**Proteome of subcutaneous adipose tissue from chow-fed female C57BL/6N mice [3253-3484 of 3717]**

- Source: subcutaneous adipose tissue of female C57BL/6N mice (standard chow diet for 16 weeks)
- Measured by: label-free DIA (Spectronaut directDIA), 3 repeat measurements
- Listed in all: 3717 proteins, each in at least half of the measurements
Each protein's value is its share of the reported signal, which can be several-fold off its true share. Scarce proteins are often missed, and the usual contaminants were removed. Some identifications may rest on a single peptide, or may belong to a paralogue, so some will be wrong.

rank,gene,protein,abundance (ppm),seen_in
3253,Txnip,Thioredoxin-interacting protein,9.1,3/3
3254,Sun2,SUN domain-containing protein 2,9.1,3/3
3255,C5,Complement C5,9.1,2/3
3256,Ppp1r21,Protein phosphatase 1 regulatory subunit 21,9.1,3/3
3257,Slc1a3,Excitatory amino acid transporter 1,9.1,3/3
3258,Rock2,Rho-associated protein kinase 2,9,3/3
3259,Ppp6r1,Serine/threonine-protein phosphatase 6 regulatory subunit 1,9,3/3
3260,Sdr39u1,Epimerase family protein SDR39U1,9,2/3
3261,Emd,Emerin,9,2/3
3262,Osbpl9,Oxysterol-binding protein-related protein 9,9,2/3
3263,Cd81,CD81 antigen,9,2/3
3264,Ehbp1l1,EH domain-binding protein 1-like protein 1,8.9,3/3
3265,Cttnbp2nl,CTTNBP2 N-terminal-like protein,8.9,3/3
3266,Mib1,E3 ubiquitin-protein ligase MIB1,8.9,3/3
3267,Cdc16,Cell division cycle protein 16 homolog,8.9,3/3
3268,Agpat1,1-acyl-sn-glycerol-3-phosphate acyltransferase alpha,8.9,2/3
3269,Mrpl50,Large ribosomal subunit protein mL50,8.9,3/3
3270,Syap1,Synapse-associated protein 1,8.9,3/3
3271,Dhcr7,7-dehydrocholesterol reductase,8.9,2/3
3272,Sidt2,SID1 transmembrane family member 2,8.9,2/3
3273,Rnase4,Ribonuclease 4,8.8,2/3
3274,Gk,Glycerol kinase,8.8,3/3
3275,Snrpc,U1 small nuclear ribonucleoprotein C,8.8,3/3
3276,Babam2,BRISC and BRCA1-A complex member 2,8.8,2/3
3277,Myot,Myotilin,8.8,2/3
3278,Adam7,Disintegrin and metalloproteinase domain-containing protein 7,8.8,2/3
3279,Ptrh2,"Peptidyl-tRNA hydrolase 2, mitochondrial",8.8,2/3
3280,Rasip1,Ras-interacting protein 1,8.8,3/3
3281,Atp5mk,"ATP synthase F(0) complex subunit k, mitochondrial",8.8,2/3
3282,Mrpl1,Large ribosomal subunit protein uL1m,8.8,2/3
3283,Ccz1,Vacuolar fusion protein CCZ1 homolog,8.7,2/3
3284,Sash1,SAM and SH3 domain-containing protein 1,8.7,3/3
3285,Ighv3-6,Ig heavy chain V region 3-6,8.7,3/3
3286,Pea15,Astrocytic phosphoprotein PEA-15,8.7,3/3
3287,Ubxn4,UBX domain-containing protein 4,8.7,3/3
3288,Q8C3W1,Uncharacterized protein C1orf198 homolog,8.7,2/3
3289,Gulp1,PTB domain-containing engulfment adapter protein 1,8.7,2/3
3290,Spg21,Maspardin,8.7,2/3
3291,Ube2d3,Ubiquitin-conjugating enzyme E2 D3,8.6,2/3
3292,C8b,Complement component C8 beta chain,8.6,3/3
3293,Habp2,Factor VII-activating protease,8.6,2/3
3294,Snf8,Vacuolar-sorting protein SNF8,8.6,2/3
3295,Ntrk2,BDNF/NT-3 growth factors receptor,8.6,2/3
3296,Cstf1,Cleavage stimulation factor subunit 1,8.6,3/3
3297,Spns1,Protein spinster homolog 1,8.6,2/3
3298,Rlim,E3 ubiquitin-protein ligase RLIM,8.6,2/3
3299,Tmed3,Transmembrane emp24 domain-containing protein 3,8.6,2/3
3300,Ube2f,NEDD8-conjugating enzyme UBE2F,8.5,2/3
3301,Ndufaf2,NADH dehydrogenase [ubiquinone] 1 alpha subcomplex assembly factor 2,8.5,2/3
3302,Tex264,Testis-expressed protein 264 homolog,8.5,3/3
3303,Rpa3,Replication protein A 14 kDa subunit,8.5,2/3
3304,Arhgef12,Rho guanine nucleotide exchange factor 12,8.5,3/3
3305,Psmd4,26S proteasome non-ATPase regulatory subunit 4,8.5,2/3
3306,Oxtr,Oxytocin receptor,8.5,3/3
3307,Galc,Galactocerebrosidase,8.5,3/3
3308,Cul2,Cullin-2,8.4,2/3
3309,Wdr5,WD repeat-containing protein 5,8.4,3/3
3310,Rabl6,Rab-like protein 6,8.4,3/3
3311,Phykpl,5-phosphohydroxy-L-lysine phospho-lyase,8.4,2/3
3312,Fam98b,Protein FAM98B,8.4,2/3
3313,Nova1,RNA-binding protein Nova-1,8.4,2/3
3314,Cbfb,Core-binding factor subunit beta,8.4,3/3
3315,Lrrc25,Leucine-rich repeat-containing protein 25,8.4,3/3
3316,Eif4g2,Eukaryotic translation initiation factor 4 gamma 2,8.4,3/3
3317,Pald1,Paladin,8.4,2/3
3318,Actr1b,Beta-centractin,8.4,2/3
3319,Myo1e,Unconventional myosin-Ie,8.4,3/3
3320,Ifngr1,Interferon gamma receptor 1,8.4,2/3
3321,Mrps27,Small ribosomal subunit protein mS27,8.4,2/3
3322,Adgrg1,Adhesion G-protein coupled receptor G1,8.4,2/3
3323,Wdr91,WD repeat-containing protein 91,8.4,2/3
3324,Amy1,Alpha-amylase 1,8.3,3/3
3325,Exoc1,Exocyst complex component 1,8.2,3/3
3326,Mif4gd,MIF4G domain-containing protein,8.2,2/3
3327,Atp5pf,"ATP synthase peripheral stalk subunit F6, mitochondrial",8.2,2/3
3328,Cobll1,Cordon-bleu protein-like 1,8.2,3/3
3329,Slc35f6,Solute carrier family 35 member F6,8.2,2/3
3330,Cd63,CD63 antigen,8.2,2/3
3331,Ano10,Anoctamin-10,8.2,2/3
3332,Add2,Beta-adducin,8.1,2/3
3333,Gbp7,Guanylate-binding protein 7,8.1,2/3
3334,Txlng,Gamma-taxilin,8.1,3/3
3335,Lysmd1,LysM and putative peptidoglycan-binding domain-containing protein 1,8.1,3/3
3336,Nadk2,"NAD kinase 2, mitochondrial",8.1,3/3
3337,Cyria,CYFIP-related Rac1 interactor A,8.1,2/3
3338,Epn1,Epsin-1,8.1,3/3
3339,Psmb5,Proteasome subunit beta type-5,8,3/3
3340,Bod1l,Biorientation of chromosomes in cell division protein 1-like 1,8,3/3
3341,Zmpste24,CAAX prenyl protease 1 homolog,8,3/3
3342,Smu1,WD40 repeat-containing protein SMU1,8,3/3
3343,Tcf25,Ribosome quality control complex subunit TCF25,8,3/3
3344,Rsrc2,Arginine/serine-rich coiled-coil protein 2,8,3/3
3345,Hmox1,Heme oxygenase 1,7.9,3/3
3346,Tmem106b,Transmembrane protein 106B,7.9,2/3
3347,Cnot3,CCR4-NOT transcription complex subunit 3,7.9,3/3
3348,Crot,Peroxisomal carnitine O-octanoyltransferase,7.9,3/3
3349,Rbfox2,RNA binding protein fox-1 homolog 2,7.9,3/3
3350,Ctdp1,RNA polymerase II subunit A C-terminal domain phosphatase,7.9,2/3
3351,Acbd5,Acyl-CoA-binding domain-containing protein 5,7.9,2/3
3352,S100a1,Protein S100-A1,7.9,2/3
3353,Hgh1,Protein HGH1 homolog,7.9,2/3
3354,Usp7,Ubiquitin carboxyl-terminal hydrolase 7,7.9,3/3
3355,Nhp2,H/ACA ribonucleoprotein complex subunit 2,7.8,3/3
3356,Exoc4,Exocyst complex component 4,7.8,3/3
3357,Galnt2,Polypeptide N-acetylgalactosaminyltransferase 2,7.8,2/3
3358,Lgals12,Galectin-12,7.8,3/3
3359,Coq8a,"Atypical kinase COQ8A, mitochondrial",7.8,2/3
3360,Homer3,Homer protein homolog 3,7.7,3/3
3361,Aldh16a1,Aldehyde dehydrogenase family 16 member A1,7.7,3/3
3362,Map2k3,Dual specificity mitogen-activated protein kinase kinase 3,7.7,3/3
3363,Sars2,"Serine--tRNA ligase, mitochondrial",7.7,2/3
3364,Mapkapk2,MAP kinase-activated protein kinase 2,7.6,2/3
3365,Epb42,Protein 4.2,7.6,3/3
3366,Tubb4a,Tubulin beta-4A chain,7.6,3/3
3367,Atxn2,Ataxin-2,7.6,3/3
3368,Rabgef1,Rab5 GDP/GTP exchange factor,7.6,2/3
3369,Cgnl1,Cingulin-like protein 1,7.5,2/3
3370,Ptpn23,Tyrosine-protein phosphatase non-receptor type 23,7.5,3/3
3371,Padi2,Protein-arginine deiminase type-2,7.5,3/3
3372,Dnajb2,DnaJ homolog subfamily B member 2,7.5,2/3
3373,Gsta2,Glutathione S-transferase A2,7.5,2/3
3374,Atad1,Outer mitochondrial transmembrane helix translocase,7.5,2/3
3375,Nckap1,Nck-associated protein 1,7.5,3/3
3376,Srr,Serine racemase,7.5,3/3
3377,Cbl,E3 ubiquitin-protein ligase CBL,7.4,3/3
3378,Smarca2,SWI/SNF-related matrix-associated actin-dependent regulator of chromatin subfamily A member 2,7.4,2/3
3379,Lsm5,U6 snRNA-associated Sm-like protein LSm5,7.4,2/3
3380,Hfe,Hereditary hemochromatosis protein homolog,7.4,2/3
3381,Agfg2,Arf-GAP domain and FG repeat-containing protein 2,7.4,3/3
3382,Nfatc2,"Nuclear factor of activated T-cells, cytoplasmic 2",7.4,3/3
3383,Scamp1,Secretory carrier-associated membrane protein 1,7.4,2/3
3384,Ube2v2,Ubiquitin-conjugating enzyme E2 variant 2,7.4,2/3
3385,Rabepk,Rab9 effector protein with kelch motifs,7.4,3/3
3386,Tomm40,Mitochondrial import receptor subunit TOM40 homolog,7.4,2/3
3387,Vill,Villin-like protein,7.3,2/3
3388,Uox,Uricase,7.3,2/3
3389,Nup155,Nuclear pore complex protein Nup155,7.3,3/3
3390,Cds2,Phosphatidate cytidylyltransferase 2,7.3,3/3
3391,Hpgd,15-hydroxyprostaglandin dehydrogenase [NAD(+)],7.3,2/3
3392,Rab12,Ras-related protein Rab-12,7.3,3/3
3393,Tiprl,TIP41-like protein,7.3,3/3
3394,Wdr37,WD repeat-containing protein 37,7.2,2/3
3395,Heph,Hephaestin,7.2,3/3
3396,Ndufaf5,"Arginine-hydroxylase NDUFAF5, mitochondrial",7.2,2/3
3397,Praf2,PRA1 family protein 2,7.2,3/3
3398,Mylk3,Myosin light chain kinase 3,7.2,3/3
3399,Mrpl9,Large ribosomal subunit protein bL9m,7.2,2/3
3400,Cab39,Calcium-binding protein 39,7.1,3/3
3401,Tm9sf2,Transmembrane 9 superfamily member 2,7.1,2/3
3402,Rigi,Antiviral innate immune response receptor RIG-I,7.1,2/3
3403,Prkcd,Protein kinase C delta type,7.1,2/3
3404,Vat1l,Synaptic vesicle membrane protein VAT-1 homolog-like,7.1,2/3
3405,Ppme1,Protein phosphatase methylesterase 1,7,2/3
3406,Nup50,Nuclear pore complex protein Nup50,7,3/3
3407,Zpr1,Zinc finger protein ZPR1,7,3/3
3408,P01819,Ig heavy chain V region MOPC 141,7,3/3
3409,Plekhf2,Pleckstrin homology domain-containing family F member 2,7,2/3
3410,Ctsl,Procathepsin L,7,3/3
3411,Bmp2k,BMP-2-inducible protein kinase,7,3/3
3412,Luc7l3,Luc7-like protein 3,7,3/3
3413,Gpam,"Glycerol-3-phosphate acyltransferase 1, mitochondrial",7,2/3
3414,Reck,Reversion-inducing cysteine-rich protein with Kazal motifs,6.9,3/3
3415,Hkdc1,Hexokinase HKDC1,6.9,2/3
3416,Dnajb12,DnaJ homolog subfamily B member 12,6.9,2/3
3417,Bcas3,BCAS3 microtubule associated cell migration factor,6.9,2/3
3418,Ecpas,Proteasome adapter and scaffold protein ECM29,6.9,2/3
3419,Alkbh3,Alpha-ketoglutarate-dependent dioxygenase alkB homolog 3,6.9,3/3
3420,Mob1a,MOB kinase activator 1A,6.9,2/3
3421,Snx4,Sorting nexin-4,6.9,2/3
3422,Igtp,Immunity-related GTPase family M protein 3,6.9,2/3
3423,P2rx4,P2X purinoceptor 4,6.9,2/3
3424,Ltbp1,Latent-transforming growth factor beta-binding protein 1,6.8,3/3
3425,Txnrd3,Thioredoxin reductase 3,6.8,3/3
3426,Ltbp3,Latent-transforming growth factor beta-binding protein 3,6.8,3/3
3427,Ptprz1,Receptor-type tyrosine-protein phosphatase zeta,6.8,2/3
3428,Pik3r4,Phosphoinositide 3-kinase regulatory subunit 4,6.7,2/3
3429,Sh3bp5l,SH3 domain-binding protein 5-like,6.7,3/3
3430,Tom1l1,TOM1-like protein 1,6.7,2/3
3431,Znf106,Zinc finger protein 106,6.7,3/3
3432,Ccdc43,Coiled-coil domain-containing protein 43,6.7,3/3
3433,Rab11fip1,Rab11 family-interacting protein 1,6.7,3/3
3434,Shfl,Shiftless antiviral inhibitor of ribosomal frameshifting protein homolog,6.7,2/3
3435,Arl6ip1,ADP-ribosylation factor-like protein 6-interacting protein 1,6.7,2/3
3436,Pkp2,Plakophilin-2,6.7,3/3
3437,Tcaf2,TRPM8 channel-associated factor 2,6.7,2/3
3438,Pde2a,"cGMP-dependent 3',5'-cyclic phosphodiesterase",6.6,3/3
3439,Ndufs6,"NADH dehydrogenase [ubiquinone] iron-sulfur protein 6, mitochondrial",6.6,3/3
3440,C1qbp,"Complement component 1 Q subcomponent-binding protein, mitochondrial",6.6,2/3
3441,Elp1,Elongator complex protein 1,6.6,2/3
3442,Scamp2,Secretory carrier-associated membrane protein 2,6.5,2/3
3443,Stk3,Serine/threonine-protein kinase 3,6.5,2/3
3444,Aak1,AP2-associated protein kinase 1,6.5,3/3
3445,Plgrkt,Plasminogen receptor (KT),6.5,2/3
3446,Cdk5,Cyclin-dependent kinase 5,6.5,2/3
3447,Polr2a,DNA-directed RNA polymerase II subunit RPB1,6.5,2/3
3448,Itm2b,Integral membrane protein 2B,6.5,3/3
3449,Tulp3,Tubby-related protein 3,6.5,2/3
3450,Chd4,Chromodomain-helicase-DNA-binding protein 4,6.4,2/3
3451,Pip4k2b,Phosphatidylinositol 5-phosphate 4-kinase type-2 beta,6.4,3/3
3452,Acsl4,Long-chain-fatty-acid--CoA ligase 4,6.4,3/3
3453,Exoc3,Exocyst complex component 3,6.4,2/3
3454,Commd1,COMM domain-containing protein 1,6.4,3/3
3455,Plxna1,Plexin-A1,6.4,3/3
3456,Memo1,Protein MEMO1,6.4,2/3
3457,Sirt5,"NAD-dependent protein deacylase sirtuin-5, mitochondrial",6.4,3/3
3458,Arl1,ADP-ribosylation factor-like protein 1,6.3,2/3
3459,Crabp1,Cellular retinoic acid-binding protein 1,6.3,2/3
3460,Uba6,Ubiquitin-like modifier-activating enzyme 6,6.3,3/3
3461,Gcat,"2-amino-3-ketobutyrate coenzyme A ligase, mitochondrial",6.3,2/3
3462,Dip2b,Disco-interacting protein 2 homolog B,6.3,3/3
3463,Ceacam1,Cell adhesion molecule CEACAM1,6.3,3/3
3464,Olfm4,Olfactomedin-4,6.3,2/3
3465,Ddx39a,ATP-dependent RNA helicase DDX39A,6.3,2/3
3466,Rtn2,Reticulon-2,6.3,2/3
3467,mt-Nd3,NADH-ubiquinone oxidoreductase chain 3,6.3,2/3
3468,Svep1,"Sushi, von Willebrand factor type A, EGF and pentraxin domain-containing protein 1",6.3,3/3
3469,Rrm2b,Ribonucleoside-diphosphate reductase subunit M2 B,6.3,2/3
3470,Pfdn6,Prefoldin subunit 6,6.3,2/3
3471,Oxnad1,Oxidoreductase NAD-binding domain-containing protein 1,6.3,2/3
3472,Otud4,OTU domain-containing protein 4,6.2,2/3
3473,Cyp4b1,Cytochrome P450 4B1,6.2,2/3
3474,Ptk2b,Protein-tyrosine kinase 2-beta,6.2,2/3
3475,Maf1,Repressor of RNA polymerase III transcription MAF1 homolog,6.2,3/3
3476,Cirbp,Cold-inducible RNA-binding protein,6.2,2/3
3477,Armc6,Armadillo repeat-containing protein 6,6.2,2/3
3478,Zc3h11a,Zinc finger CCCH domain-containing protein 11A,6.2,3/3
3479,Acp2,Lysosomal acid phosphatase,6.1,2/3
3480,Cul3,Cullin-3,6.1,3/3
3481,Bdh1,"D-beta-hydroxybutyrate dehydrogenase, mitochondrial",6.1,3/3
3482,Slc2a3,"Solute carrier family 2, facilitated glucose transporter member 3",6.1,2/3
3483,Numbl,Numb-like protein,6.1,3/3
3484,Eps8l2,Epidermal growth factor receptor kinase substrate 8-like protein 2,6.1,2/3